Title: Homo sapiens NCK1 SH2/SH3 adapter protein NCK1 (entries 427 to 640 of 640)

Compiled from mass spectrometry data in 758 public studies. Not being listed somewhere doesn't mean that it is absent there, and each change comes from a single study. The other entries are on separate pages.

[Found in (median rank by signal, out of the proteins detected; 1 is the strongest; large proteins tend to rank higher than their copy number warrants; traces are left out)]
HEK293T cells (Homo sapiens with Severe acute respiratory syndrome coronavirus 2): no. 3200 of 5200 (1 study)
Caco-2 cells: no. 3700 of 6800 (3 studies, 2600 to 4700)
jejunal enteroids: no. 3700 of 6700 (1 study)
intestinal organoid monolayers (Homo sapiens with microbial community): no. 3600 of 6300 (1 study)
U1 cells (Homo sapiens with Human immunodeficiency virus 1): no. 3600 of 6400 (1 study)
placenta barrier model: no. 3800 of 7000 (1 study)
substantia nigra: no. 3300 of 5200 (1 study)
pancreas: no. 3600 of 6300 (2 studies, 3300 to 3900)
pericytes: no. 3700 of 6500 (1 study)
RS4;11 cells: no. 3500 of 5800 (1 study)
mammary epithelial and breast cancer cell lines: no. 3000 of 4300 (1 study)
stem cell-derived islets: no. 3100 of 4700 (1 study)
HEL92.1.7 cells: no. 3500 of 5800 (1 study)
carotid atherosclerotic plaque: no. 3100 of 4400 (1 study)
HEK293 Flp-In cells: no. 4200 of 8400 (1 study)
AMO-1 cells: no. 3400 of 5300 (1 study)
MM6 cells: no. 3600 of 5900 (1 study)
pancreatic neuroendocrine neoplasm: no. 3900 of 7000 (1 study)
cultured cancer cells: no. 4200 of 8300 (1 study)
melanoma: no. 4000 of 7300 (3 studies, 2800 to 4500)
HUVEC-CS cells: no. 3600 of 5900 (1 study)
prostate cancer organoids: no. 3900 of 7100 (1 study)
hippocampal graft (Homo sapiens with Mus musculus): no. 4100 of 7600 (1 study)
high-grade glioma: no. 3200 of 4600 (1 study)
HCT-15 cells: no. 3600 of 5900 (2 studies, 3000 to 4200)
cultured breast cell line: no. 3900 of 6900 (1 study)
T-REx-293 cells: no. 4400 of 8900 (1 study)
SKM-1 cells: no. 3700 of 6000 (1 study)
KG-1 cells: no. 3700 of 6000 (1 study)
DAOY cells: no. 4000 of 7000 (1 study)
Caco-2 cells (Homo sapiens with Severe acute respiratory syndrome coronavirus 2): no. 3500 of 5200 (3 studies, 2400 to 3700)
interventricular septum: no. 3500 of 5400 (1 study)
anterior lens capsule: no. 3600 of 5500 (1 study)
TT cells: no. 4400 of 8100 (1 study)
WM239A cells: no. 4100 of 7200 (1 study)
exocrine pancreas parenchyma: no. 3700 of 5900 (1 study)
DKFZ-BT66 cells: no. 3700 of 5700 (1 study)
LS1034 cells: no. 4400 of 7900 (1 study)
Mono-Mac-6 cells: no. 3800 of 6000 (1 study)
DKFZ-BT40 cells: no. 3700 of 5600 (1 study)
EOL-1 cells: no. 3800 of 5900 (1 study)
Ewing sarcoma xenograft tumors (Homo sapiens with Mus musculus): no. 3700 of 5600 (1 study)
skin tumor: no. 4000 of 6500 (1 study)
tumor: no. 3900 of 6200 (1 study)
SIG-M5 cells: no. 3800 of 5800 (1 study)
myocardium: no. 3800 of 6000 (1 study)
iPSC-derived endothelial cells: no. 4100 of 6700 (1 study)
NB4 cells: no. 3900 of 6000 (1 study)
colorectal cancer organoids: no. 4000 of 6300 (2 studies, 3900 to 4100)
PLB-985 cells: no. 3900 of 5900 (1 study)
peripheral blood leukemia cells: no. 3800 of 5600 (1 study)
HFFF-TERT fibroblasts (Homo sapiens with Human betaherpesvirus 5): no. 4000 of 6200 (1 study)
HMC3 cells: no. 4600 of 8100 (2 studies, 3900 to 5200)
SU.86.86 cells: no. 4600 of 7900 (1 study)
sperm: no. 4200 of 6800 (2 studies, 3300 to 5200)
SK-N-BE(2) cells (Homo sapiens with Human alphaherpesvirus 3): no. 3900 of 5600 (1 study)
SD-1 cells: no. 3900 of 5700 (1 study)
hepatic stellate cells: no. 4100 of 6400 (1 study)
iPSC-derived cardiac cells: no. 4300 of 6800 (1 study)
peripheral blood AML blasts: no. 3900 of 5500 (1 study)
PL-21 cells: no. 3900 of 5700 (1 study)
A549-ACE2 cells (Homo sapiens with Severe acute respiratory syndrome-related coronavirus): no. 3900 of 5700 (1 study)
ML-2 cells: no. 4000 of 5800 (1 study)
BT-20 cells: no. 4700 of 8100 (1 study)
thoracic aorta: no. 4300 of 6800 (1 study)
head and neck squamous cell carcinoma tumor: no. 5000 of 9200 (1 study)
RCC4 cells: no. 4200 of 6300 (1 study)
OCI-AML5 cells: no. 4100 of 5900 (1 study)
IMR-90 cells: no. 4600 of 7500 (1 study)
Flp-In 293 cells: no. 4700 of 7700 (1 study)
KCNR cells: no. 5100 of 8700 (1 study)
jejunal mucosa: no. 4400 of 6400 (1 study)
MAST109 cells: no. 5200 of 8700 (1 study)
N/TERT-1 keratinocytes: no. 4700 of 6900 (1 study)
MelJuSo cells: no. 4600 of 6700 (1 study)
Mast97 cells: no. 5300 of 8700 (1 study)
OV231 cells: no. 5000 of 7200 (1 study)
293T cells: no. 5200 of 7600 (1 study)
293T cells (Homo sapiens with Severe acute respiratory syndrome coronavirus 2): no. 5200 of 7600 (1 study)
mammary xenograft tumor (Homo sapiens with Mus musculus): no. 5400 of 8100 (1 study)

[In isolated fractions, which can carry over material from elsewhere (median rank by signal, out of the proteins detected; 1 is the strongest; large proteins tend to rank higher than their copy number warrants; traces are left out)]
foreskin fibroblasts, cytoplasm: no. 1500 of 5900 (1 study)
engineered vascular tissue, ECM-enriched extract (guanidine): no. 2000 of 7800 (1 study)
engineered vascular tissue, soluble extract: no. 2200 of 8100 (1 study)

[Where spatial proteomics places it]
cytosol: HFFF2 cells, HEK293 cells, SGBS adipocytes, SGBS preadipocytes, iNeurons, A549 cells
cytoplasm: MRC-5 cells, liver

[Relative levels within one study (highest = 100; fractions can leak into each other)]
haematopoietic and lymphoid cancer cell lines 100, kidney cancer cell lines 68, autonomic ganglia cancer cell lines 63, pancreas cancer cell lines 59, down to biliary tract cancer cell lines 37
ME-1 cells 100, KG-1a cells 87, OCI-AML3 cells 82, SET-2 cells 80, down to HL-60 cells 23
COR-L24 cells 100, KYSE-270 cells 76, TT cells 54, SU.86.86 cells 39
RPE1 cells 100, HEK293T cells 96, HCT116 cells 82, U2OS cells 55
SNU-387 cells 100, HuH-6 cells 95, SNU-182 cells 60, Huh7 cells 59, down to HepG2 cells 42
Panc 10.05 cells 100, HPAC cells 38, PANC-1 cells 36, MIA PaCa-2 cells 33, down to SW1990 cells 21
SNU-387 cells 100, Huh-6 cells 96, PH5CH-LTm cells 67, PH5CM-LTb1 cells 64, down to HepG2 cells 42
KURAMOCHI cells 100, NIH:OVCAR-3 cells 95, JHOC-5 cells 91, CaOV3 cells 90, down to IGROV1 cells 43
NOMO-1 cells 100, MOLM-16 cells 87, K562 cells 48

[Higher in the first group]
SARS-CoV-2 infection (24 h) vs mock — human Calu-3 cells — 1.3-fold (n=3)
STM METTL3 inhibitor vs DMSO — secreted proteins in conditioned medium of cultured human cells — 1.5-fold (n=4)
5 µM FRB44 vs untreated — patient-derived GNS166 glioma stem cells cultured as adherent neural stem cell cultures — 1.7-fold (n=4)
5 µM FRB56 vs untreated — patient-derived GNS166 glioma stem cells cultured as adherent neural stem cell cultures — 1.6-fold (n=4)
10-fold excess cysteine vs complete medium (24 h) — human K562 cells — 1.6-fold (n=4)
classical Hodgkin lymphoma cells vs germinal centre B cells — laser-microdissected cells from FFPE lymph node tissue of a patient with composite lymphoma — quantified only in cHL (n=4, technical repeats)
FT671 vs DMSO, undifferentiated — human SH-SY5Y neuroblastoma cells — 1.7-fold (n=3)

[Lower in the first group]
22Rv1 prostate cancer cells vs benign RWPE-1 cells, both in MEM — human 22Rv1 prostate cancer cells vs human RWPE-1 benign prostate epithelial cells — 1.6-fold (n=3)
thalidomide-degrader-resistant vs parental — human A1847 ovarian cancer cells — 1.6-fold (n=4)
auranofin vs untreated control — human A375 melanoma cells — 1.8-fold (n=3)
EBV infection (2 days) vs uninfected — primary B cells isolated from human peripheral blood and cultured — 1.4-fold (n=3)
EBV infection (4 days) vs uninfected — primary B cells isolated from human peripheral blood and cultured — 1.8-fold (n=3)
EBV infection (7 days) vs uninfected — primary B cells isolated from human peripheral blood and cultured — 1.8-fold (n=3)
EBV infection (14 days) vs uninfected — primary B cells isolated from human peripheral blood and cultured — 1.8-fold (n=3)
EBV infection (28 days) vs uninfected — primary B cells isolated from human peripheral blood and cultured — 1.9-fold (n=3)
cPDS vs untreated — human HEK293T cells — 1.7-fold (n=5)
HCMV infection (48 h) vs mock, in ZAP knockout cells — human HFF-1 foreskin fibroblasts — 1.6-fold (n=4)
CD44 siRNA knockdown vs control — human Hs578T breast cancer cells — 1.5-fold (n=3)
iPSC 201B7 vs parental dermal fibroblasts — human induced pluripotent stem cells 201B7 vs human dermal fibroblasts HDF1388 in culture — 1.6-fold (n=3)
day 7 of differentiation vs day 0 iPSCs — human Ff-I01 iPSCs differentiated into hepatocyte-like cells in 2D culture — 1.9-fold (n=3)
day 9 of differentiation vs day 0 iPSCs — human Ff-I01 iPSCs differentiated into hepatocyte-like cells in 2D culture — 1.6-fold (n=3)
day 11 of differentiation vs day 0 iPSCs — human Ff-I01 iPSCs differentiated into hepatocyte-like cells in 2D culture — 1.7-fold (n=3)
day 13 of differentiation vs day 0 iPSCs — human Ff-I01 iPSCs differentiated into hepatocyte-like cells in 2D culture — 1.6-fold (n=3)
day 17 of differentiation vs day 0 iPSCs — human Ff-I01 iPSCs differentiated into hepatocyte-like cells in 2D culture — 2.5-fold (n=2)
imatinib-resistant ImR vs parental K562, both drug-free — human K562 chronic myeloid leukemia cells and their imatinib-resistant derivative ImR — 1.4-fold (n=4)
hepatocellular carcinoma vs intrahepatic cholangiocarcinoma on normal liver — fresh-frozen tumour tissue from patients with liver or bile duct cancers — 3.3-fold (n=6)
LNCaP prostate cancer cells vs benign RWPE-1 cells, both in MEM — human LNCaP prostate cancer cells vs human RWPE-1 benign prostate epithelial cells — 1.5-fold (n=3)
FT709 (10 µM, 24 h) vs DMSO — human MiaPaCa-2 pancreatic cancer cells — 1.8-fold (n=6)
WEHI-092 (10 µM, 24 h) vs DMSO — human MiaPaCa-2 pancreatic cancer cells — 1.6-fold (n=5)
5 uM brequinar (24 h) vs DMSO — human PaTu-8902 pancreatic cancer cells — 1.3-fold (n=3)
500 nM brequinar (7 days) vs DMSO — human PaTu-8902 pancreatic cancer cells — 1.3-fold (n=3)
5 uM brequinar (24 h) vs DMSO — human PaTu-8988T pancreatic cancer cells — 1.3-fold (n=3)
PC3 prostate cancer cells vs benign RWPE-1 cells, both in MEM — human PC3 prostate cancer cells vs human RWPE-1 benign prostate epithelial cells — 1.8-fold (n=3)
48 h after enzymatic dissociation vs undissociated monolayer — human induced pluripotent stem cell-derived retinal pigment epithelium monolayers — 1.4-fold (n=3)
10 µM TBBPA vs DMSO (8 days) — in vitro differentiated human SGBS adipocytes — 1.6-fold (n=4)
500 nM decitabine vs untreated — human SKOV3-IP1 ovarian cancer cells — 1.5-fold (n=3)
MZ1-resistant vs parental — human SUM159 breast cancer cells — 2.4-fold (n=4)
Semliki Forest virus infection vs mock — human THP-1 cells — 1.6-fold (n=4)
32 °C vs 37 °C in non-silencing control cells — human U-2 OS osteosarcoma cells — quantified only in control 37 °C (n=4)
TBXT-inhibiting DARPin D4 vs control DARPin E3_5, both with IGFBP3 knockout — human UM-Chor1 chordoma cells expressing Cas9 — 1.5-fold (n=3)

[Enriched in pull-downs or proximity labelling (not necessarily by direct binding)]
CAR-BirA BioID vs control construct — streptavidin pull-downs from human 16HBE bronchial epithelial cells — quantified only in CAR-BirA (n=4)
mycBirA*-Rab11a vs mycBirA* alone — streptavidin pull-downs from human A2780 ovarian cancer cells expressing mycBirA* — 2.1-fold (n=4)
wild-type KRAS PhastID pull-down vs no-bait control — PhastID proximity-labeling streptavidin pull-downs from human A549 cells — 8.9-fold (n=3)
KRAS G12D PhastID pull-down vs no-bait control — PhastID proximity-labeling streptavidin pull-downs from human A549 cells — 5.7-fold (n=3)
KRAS G12V PhastID pull-down vs no-bait control — PhastID proximity-labeling streptavidin pull-downs from human A549 cells — 3.8-fold (n=3)
CD9-TurboID vs cytosolic TurboID, 30 min biotin — streptavidin pull-downs of biotinylated proteins from CD9-knockout human A549 lung epithelial cells — 16-fold (n=3)
CD9-TurboID vs cytosolic TurboID, 60 min biotin — streptavidin pull-downs of biotinylated proteins from CD9-knockout human A549 lung epithelial cells — 19-fold (n=3)
CD9-TurboID vs cytosolic TurboID, 240 min biotin — streptavidin pull-downs of biotinylated proteins from CD9-knockout human A549 lung epithelial cells — 13-fold (n=3)
FLAG-NCK1 pull-down vs empty vector — anti-FLAG pull-downs from human HCT116 cells — 27-fold (n=6)
BirA*-FLAG-HDLBP induced (doxycycline) vs uninduced, both with biotin — streptavidin pull-downs of biotinylated proteins from human HEK293 Flp-In T-REx cells carrying BirA*-FLAG-HDLBP — quantified only in HDLBP BioID (n=2)
TurboID-CFTR WT pull-down vs non-transfected cells — streptavidin pull-downs of biotinylated proteins from human HEK293 cells — quantified only in TurboID-CFTR WT (n=4)
EHMT2-BirA*Flag pull-down vs BirA*Flag alone — streptavidin pull-downs from human HEK293 cells — 3.2-fold (n=3)
GAG-BCAP pull-down vs GAG-eDHFR control — Virotrap particles released from human HEK293T cells — quantified only in BCAP bait (n=3)
miniTurbo-CSNK1G1 (30 min biotin) vs miniTurbo-V5 alone (60 min biotin) — streptavidin pull-downs from human HEK293T cells — quantified only in CK1γ1 bait (n=3)
PXN N-terminal proteoform pull-down vs eDHFR control — Virotrap particle anti-FLAG pull-downs from human HEK293T cells — quantified only in PXN proteoform (n=3)
FLAG-NCK1 pull-down vs empty vector — anti-FLAG pull-downs from human HKE3 cells — 15-fold (n=6)
Kv1.3-TurboID fusion pull-down vs non-TurboID control pull-down — streptavidin pull-downs of biotinylated proteins from human Jurkat T cells — quantified only in Kv1.3-TurboID (n=3)
TLR7 probe vs IgG control — streptavidin pull-downs of cell-surface proximity-labelled human MEL562 melanoma cells — 5.3-fold (n=3)

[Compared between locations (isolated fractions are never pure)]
nucleus vs cytosol, resting cells — Homo sapiens CD4+ T cells — 4.3-fold lower (n=3)
membrane/organelle fraction vs cytosol, resting cells — Homo sapiens CD4+ T cells — 3-fold lower (n=3)
CD8+ T cells vs B cells — Homo sapiens — 1.8-fold higher (n=4)
isolated cerebral vessels vs bulk cortical tissue — cortical brain tissue of healthy adult humans — 2.4-fold lower (n=4)
nuclear vs cytoplasmic fraction, mock-infected — Homo sapiens foreskin fibroblasts — 7.5-fold lower (n=3)
neurites vs somata, wild-type ZNF804A — Homo sapiens iPSC-derived cortical neurons — 2.1-fold higher (n=5)
30,000 g pellet vs 10,000 g pellet — extracellular vesicles from conditioned medium of human Jurkat cells — 1.6-fold higher (n=3)
100,000 g pellet vs 10,000 g pellet — extracellular vesicles from conditioned medium of human Jurkat cells — 2.2-fold higher (n=3)
monocytes vs CD8+ T cells — Homo sapiens — 1.9-fold lower (n=4)
nucleus vs cytosol — human neural stem cells — 1.7-fold lower (n=4)
fibroblast-like synoviocytes vs mesenchymal stromal cells — Homo sapiens — 1.5-fold higher (n=5)
extracellular vesicles vs whole cell lysate — Homo sapiens trophectoderm stem cells — 1.5-fold higher (n=6)

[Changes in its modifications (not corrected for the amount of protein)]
S166 phosphorylation (P16333): 2 µM rosiglitazone vs solvent control — differentiated human SGBS adipocytes at day 12 — 6.6-fold higher (n=4)
S166 phosphorylation (P16333): differentiated adipocytes (solvent) vs preadipocytes — differentiated human SGBS adipocytes at day 12 vs human SGBS preadipocytes — 3-fold lower (n=4)
S85 phosphorylation (P16333): 30 min anti-IgM stimulation vs unstimulated, both with DMSO solvent — human BL-2 Burkitt lymphoma cells — 2-fold higher (n=2)
S85 phosphorylation (P16333): CRP-XL (10 µg/ml, 5 min) vs resting — washed blood platelets from healthy adult volunteers — 1.7-fold higher (n=5)
S85 phosphorylation (P16333): 10% serum (10 min) vs untreated — human BT-474 cells — 2.9-fold higher (n=4)
S85 phosphorylation (P16333): 10% serum (10 min) vs untreated — human cardiac myocytes (HCM) in culture — 1.6-fold higher (n=4)
S85 phosphorylation (P16333): 10% serum (10 min) vs untreated — human DLD-1 cells — 5.1-fold higher (n=4)
S85 phosphorylation (P16333): MRTX1257 (24 h) vs DMSO — human NCI-H358 lung cancer cells — 1.7-fold lower (n=4)
S85 phosphorylation (P16333): 10% serum (10 min) vs untreated — human HaCaT cells — 3.9-fold higher (n=4)
S85 phosphorylation (P16333): glucagon vs vehicle — human hepatocellular carcinoma cells, phosphopeptide-enriched — quantified only in glucagon (n=4)
S85 phosphorylation (P16333): 10% serum (10 min) vs untreated — human HepG2 cells — 1.8-fold higher (n=4)
S85 phosphorylation (P16333): monkeypox virus infection (24 h) vs mock — human foreskin fibroblast HFF-1 cells — 4.1-fold higher (n=5)
S85 phosphorylation (P16333): activation for 15 min vs unstimulated — human Jurkat T cells — 3.2-fold higher (n=3)
S85 phosphorylation (P16333): activation for 6 h vs unstimulated — human Jurkat T cells — 2.8-fold higher (n=3)
S85 phosphorylation (P16333): activation for 18 h vs unstimulated — human Jurkat T cells — 4.7-fold higher (n=3)
S85 phosphorylation (P16333): 10% serum (10 min) vs untreated — human MIA PaCa-2 cells — 1.7-fold higher (n=4)
S85 phosphorylation (P16333): 10% serum (10 min) vs untreated — human ML-1 cells — 1.7-fold higher (n=4)
S85 phosphorylation (P16333): DYRK1B-SFB overexpression (doxycycline, 36 h) vs DYRK1B control line — human RPE1 epithelial cells — 1.9-fold higher (n=2)
S85 phosphorylation (P16333): 2 µM rosiglitazone vs solvent control — differentiated human SGBS adipocytes at day 12 — 2.8-fold higher (n=4)
S85 phosphorylation (P16333): differentiated adipocytes (solvent) vs preadipocytes — differentiated human SGBS adipocytes at day 12 vs human SGBS preadipocytes — 2.6-fold lower (n=4)
S85 phosphorylation (P16333): SCF (8 min) vs untreated — human skin-derived mast cells cultured from skin — 4.5-fold higher (n=3)
S85 phosphorylation (P16333): 4 days vs 0 min of differentiation — human pluripotent stem cells differentiating into cerebral organoids — 1.6-fold higher (n=4)
S85 phosphorylation (P16333): 8 days vs 0 min of differentiation — human pluripotent stem cells differentiating into cerebral organoids — 2-fold higher (n=4)
S85 phosphorylation (P16333): LB-100 (4 µM, 12 h) vs untreated — human SW-480 colorectal adenocarcinoma cells — 2.9-fold higher (n=4)
S85 phosphorylation (P16333): hypoxia and glucose deprivation vs normoxia and glucose-replete — human T24 bladder cancer cells — 1.8-fold lower (n=3)
S89 phosphorylation (P16333): 10% serum (10 min) vs untreated — human HaCaT cells — 7.4-fold higher (n=4)
S89 phosphorylation (P16333): okadaic acid vs untreated — human retinal pigment epithelial cells — 1.7-fold lower (n=3)
S89 phosphorylation (P16333): DYRK1A(WT)-SFB overexpression vs parental — human RPE-1 retinal pigment epithelial cells — 1.6-fold higher (n=4)
S89 phosphorylation (P16333): kinase-dead DYRK1A(K188R)-SFB vs wild-type DYRK1A-SFB overexpression — human RPE-1 retinal pigment epithelial cells — 1.8-fold lower (n=4)
S89 phosphorylation (P16333): 2 µM rosiglitazone vs solvent control — differentiated human SGBS adipocytes at day 12 — 2.8-fold higher (n=4)
S91 phosphorylation (P16333): 10% serum (10 min) vs untreated — human BT-474 cells — 4.1-fold lower (n=4)
S91 phosphorylation (P16333): monkeypox virus infection (24 h) vs mock — human foreskin fibroblast HFF-1 cells — quantified only in MPXV 24 h (n=5)
S91 phosphorylation (P16333): DYRK1B-SFB overexpression (doxycycline, 36 h) vs DYRK1B control line — human RPE1 epithelial cells — 1.7-fold higher (n=2)
S96 phosphorylation (P16333): okadaic acid vs untreated — human retinal pigment epithelial cells — 3.5-fold higher (n=3)
Y105 phosphorylation (P16333): 30 min anti-IgM stimulation vs unstimulated, both with DMSO solvent — human BL-2 Burkitt lymphoma cells — 1.8-fold higher (n=2)
Y105 phosphotyrosine (P16333): CRP-XL (10 µg/ml, 5 min) vs resting — washed blood platelets from healthy adult volunteers — 1.7-fold lower (n=5)
Y105 phosphorylation (P16333): 10% serum (10 min) vs untreated — human DLD-1 cells — 1.8-fold higher (n=4)
Y105 phosphorylation (P16333): 10% serum (10 min) vs untreated — human HaCaT cells — 2-fold higher (n=4)
Y105 tyrosine phosphorylation (P16333): CSK inhibitor (15 min) vs DMSO — human HBL1 B-cell lymphoma cells — 1.5-fold higher (n=3)
Y105 phosphorylation (P16333): imatinib-resistant ImR vs parental K562, both drug-free — human K562 chronic myeloid leukemia cells and their imatinib-resistant derivative ImR — 2.1-fold lower (n=4)
Y105 phosphorylation (P16333): imatinib vs untreated in K562 — human K562 chronic myeloid leukemia cells and their imatinib-resistant derivative ImR — 1.8-fold lower (n=4)
Y105 phosphorylation (P16333): 2 µM rosiglitazone vs solvent control — differentiated human SGBS adipocytes at day 12 — 2.5-fold higher (n=4)
Y105 phosphorylation (P16333): differentiated adipocytes (solvent) vs preadipocytes — differentiated human SGBS adipocytes at day 12 vs human SGBS preadipocytes — 2.9-fold lower (n=4)
Y105 phosphorylation (P16333): regorafenib, selumetinib, vemurafenib and GDC-0994 combination vs vehicle — human SW620 colorectal carcinoma cells — 4.9-fold lower (n=2)
Y105 phosphotyrosine (P16333): BTK L528W vs wild-type BTK, both DMSO-treated — human TMD8 lymphoma cells expressing BTK — 1.8-fold higher (n=2)
Y105 phosphotyrosine (P16333): pirtobrutinib vs DMSO in wild-type BTK cells — human TMD8 lymphoma cells expressing BTK — 2.3-fold higher (n=2)
Y105 phosphotyrosine (P16333): pirtobrutinib vs DMSO in BTK L528W cells — human TMD8 lymphoma cells expressing BTK — 1.8-fold higher (n=3)
Y112 phosphorylation (P16333): 30 min anti-IgM stimulation vs unstimulated, both with DMSO solvent — human BL-2 Burkitt lymphoma cells — 1.9-fold higher (n=2)
Y112 phosphorylation (P16333): 10% serum (10 min) vs untreated — human cardiac myocytes (HCM) in culture — 2-fold higher (n=4)
Y112 tyrosine phosphorylation (P16333): CSK inhibitor (15 min) vs DMSO — human HBL1 B-cell lymphoma cells — 4.1-fold higher (n=3)